Title: Methionine aminopeptidase 2 (B7H23.090) in Neurospora crassa

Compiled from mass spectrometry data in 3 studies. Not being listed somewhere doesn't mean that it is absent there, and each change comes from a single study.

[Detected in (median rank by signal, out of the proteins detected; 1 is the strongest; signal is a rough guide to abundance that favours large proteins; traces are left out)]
- mycelium | #640 of 3600 (1 study)
- cultured cells | #720 of 3200 (2 studies, 640 to 790)
- conidia | #760 of 3600 (1 study)